== COL2A1 – Collagen type II alpha 1 chain in Felis catus [M3WJW6] ==

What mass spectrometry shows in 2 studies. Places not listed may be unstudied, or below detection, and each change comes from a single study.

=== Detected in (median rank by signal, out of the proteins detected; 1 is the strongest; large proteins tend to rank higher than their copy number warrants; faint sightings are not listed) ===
connective tissue [#12 of 1800 (1 study)]
adipose tissue [#170 of 350 (1 study)]
skeletal muscle [#880 of 2100 (1 study)]
blood serum [#810 of 1600 (1 study)]